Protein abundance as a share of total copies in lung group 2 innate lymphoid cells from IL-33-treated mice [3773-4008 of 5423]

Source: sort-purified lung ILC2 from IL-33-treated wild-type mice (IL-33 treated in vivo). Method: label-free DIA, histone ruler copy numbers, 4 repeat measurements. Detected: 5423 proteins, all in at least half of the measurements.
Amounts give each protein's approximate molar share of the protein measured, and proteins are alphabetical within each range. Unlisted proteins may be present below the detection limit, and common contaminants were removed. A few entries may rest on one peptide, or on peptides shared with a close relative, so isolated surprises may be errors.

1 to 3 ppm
Abcc1; Abhd11; Abraxas2; Acap2; Acsf3; Ager; Ago3; Anapc1; Ankmy2; Arfgap3.
Arhgap26; Arid4a; Arl14ep; Arl6ip4; Atl2; Atp6v1f; Atxn1; Aurkaip1; B4galt1; Bckdk.
Bcl2l1; Birc6; Bptf; Brap; Carnmt1; Ccdc127; Cd37; Cdca7l; Cebpz; Cep43.
Cfb; Chkb; Chm; Chmp5; Cln5; Cluh; Clybl; Cog6; Coil; Commd1.
Coq8b; Cradd; Crebbp; Crybg1; Csnk1g2/Csnk1g3; Ctdsp1; Ctu2; Cyhr1; Daxx; Derpc.
Dgka; Dlgap4; Dnajc10; Dph1; DSCC1; Dyrk1a; Efl1; Ei24; Eif4g3; Elf2.
Elp4; Epn1; Ercc4; Ergic2; Ero1b; Fam20b; Fam98c; Fhod1; Fn3krp; Fosb.
Fundc1; Gadd45gip1; Gde1; Gemin2; Gemin5; Gins2; Gpr171; Gramd4; Gstk1; Gstz1.
H6pd; Hira; Hist2h2aa1; Ifrd1; Il7r; Ing1; Inpp5f; Insrr; Ints12; Ints15.
Ints8; Irag2; Irf9; Itgb1bp1; Itk; Itpr3; Itprip; Kdm3b; Khnyn; Kifc1.
Ksr1; Lage3; Lamc1; Larp4b; Lman2l; Lpcat1; Lpcat4; Macrod1; Macroh2a2; Madd.
Maip1; Malt1; Mau2; Maz; Mbnl3; Med23; Med24; Mettl14; Mindy1; Mkrn2.
Mpp1; Mrpl3; Mrpl50; Mrpl57; Mtif3; Mtr; Mvb12a; Nagk; Nedd1; Nedd4.
Ngly1; Nlrx1; Nob1; Nol10; Nr2c2; Nsd3; Nsmce1; Nsmce2; Ormdl1; P2rx7.
Pank2; Papss1; Parg; Pbxip1; Pcyox1; Pdhx; Pdp1; Pdpr; Pdxp; Pecam1.
Pfkm; Phf23; Phf3; Pigu; Pik3c3; Plcb3; Plekhf2; Pmvk; Pogz; Pom121.
Pop4; Postn; Ptcd2; Ptgir; Ptpn18; Pxk; Q3TQI7 (Splicing factor C9orf78 homolog); Q8VE95 (UPF0598 protein C8orf82 homolog); Q91WE4 (UPF0729 protein C18orf32 homolog); Rab9a.
Rbbp6; Rbl2; Relb; Retnla; Rif1; Riox1; Rp2; Rpap1; Rpf1; Rpp25l.
Rsrc1; Rsrc2; S100a9; Sacs; Samd1; Saraf; Scaf8; Sec24d; Selenos; Shtn1.
Skic2; Slc25a13; Slc25a32; Slc25a40; Slc29a1; Slc39a7; Smpd2; Snap47; Sp140; Sp2.
Spast; Srd5a3; Steep1; Strn3; Syap1; Sytl1; Taf4; Tagln3; Tango2; Tbc1d10b.
Tbc1d13; Tigar; Timeless; Timm21; Tmem186; Tmem223; Tmem256; Tmem263; Trim33; Trim56.
Tstd3; Ubap2; Ube2g2; Ubqln4; Uck2; Ugdh; Uqcc1; Usp19; Virma; Vps35l.
Washc2; Wdr91; Xpc; Zgpat; Zmiz1; Znf330.